**Ppp2r2d (Serine/threonine-protein phosphatase 2A 55 kDa regulatory subunit B delta isoform), Rattus norvegicus**

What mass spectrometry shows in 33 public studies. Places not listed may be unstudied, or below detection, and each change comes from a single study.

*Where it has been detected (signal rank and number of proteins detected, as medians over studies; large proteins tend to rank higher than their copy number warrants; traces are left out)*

* PC12 cells [no. 790 of 3600 (1 study)]
* spinal cord [no. 1800 of 4900 (3 studies, 1800 to 3600)]
* INS-1E cells [no. 2700 of 10000 (1 study)]
* kidney tubules [no. 2400 of 5900 (1 study)]
* cortical neurons [no. 2200 of 4700 (1 study)]
* bone marrow mesenchymal stromal cells [no. 2900 of 7300 (1 study)]
* medial prefrontal cortex [no. 2300 of 4500 (1 study)]
* heart [no. 2300 of 4400 (5 studies, 2100 to 3600)]
* glomerulus [no. 2800 of 6200 (1 study)]
* INS-1 832/13 cells [no. 2100 of 3200 (1 study)]
* hippocampus [no. 2900 of 5600 (5 studies, 2500 to 3200)]
* brain [no. 2400 of 3600 (2 studies, 2200 to 2500)]
* medial amygdala [no. 2700 of 4500 (1 study)]
* cerebellum molecular layer [no. 3100 of 5100 (1 study)]
* cerebellar white matter [no. 3000 of 4900 (1 study)]
* trigeminal ganglion [no. 3100 of 4800 (1 study)]
* frontal cortex [no. 3500 of 5800 (2 studies, 2600 to 4300)]
* INS-1 cells [no. 3300 of 5000 (1 study)]
* primitive heart tube [no. 4000 of 7100 (1 study)]
* cultured neuronal cells [no. 3800 of 6300 (1 study)]
* heart primordium [no. 4100 of 7200 (1 study)]
* neurointermediate lobe of pituitary [no. 5300 of 7800 (1 study)]

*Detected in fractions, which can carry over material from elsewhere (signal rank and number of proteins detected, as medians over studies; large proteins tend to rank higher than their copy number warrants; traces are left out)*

* INS-1E cells, cytoplasm [no. 1200 of 6800 (1 study)]

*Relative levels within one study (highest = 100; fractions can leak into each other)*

* fractions of INS-1E cells: cytoplasm 100, whole 33, nucleus 4, membranes 2

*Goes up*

* ATG5 knockout vs wild type, in rat PC12 cells (total cell lysate): 1.7-fold (n=3)

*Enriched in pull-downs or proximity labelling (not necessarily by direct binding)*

* PDE3A1-mCherry pull-down vs mCherry alone, in RFP-Trap pull-downs from neonatal rat ventricular myocytes: 2.4-fold (n=3)
* PDE3A2-mCherry pull-down vs mCherry alone, in RFP-Trap pull-downs from neonatal rat ventricular myocytes: 3-fold (n=3)

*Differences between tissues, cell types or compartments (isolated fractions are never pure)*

* cytoplasm vs total lysate, in Rattus norvegicus INS-1E cells: 2.4-fold higher (n=3)
* membrane fraction vs total lysate, in Rattus norvegicus INS-1E cells: 17-fold lower (n=3)
* nucleus vs total lysate, in Rattus norvegicus INS-1E cells: 9.1-fold lower (n=3)